Pseudomonas putida RecBCD enzyme subunit RecD (recD)

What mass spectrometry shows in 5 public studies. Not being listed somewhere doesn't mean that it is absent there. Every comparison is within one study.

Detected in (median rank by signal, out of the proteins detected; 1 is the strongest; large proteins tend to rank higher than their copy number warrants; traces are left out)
cultured cells | no. 1300 of 1900 (3 studies, 1200 to 2500)

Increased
membrane-enriched fraction of cultured Pseudomonas putida BIRD-1 ΔaepXVW mutant cells | 2-aminoethylphosphonate as sole phosphorus source vs low phosphate | 5.6× (n=3)
Pseudomonas putida KT2440 CRISPRi strains engineered for isoprenol production | CRISPRi PP_0368+PP_0751+PP_4189 vs control strain | 2.4× (n=3)
Pseudomonas putida KT2440 CRISPRi strains engineered for isoprenol production | CRISPRi PP_0751+PP_4191 vs control strain | 3.6× (n=3)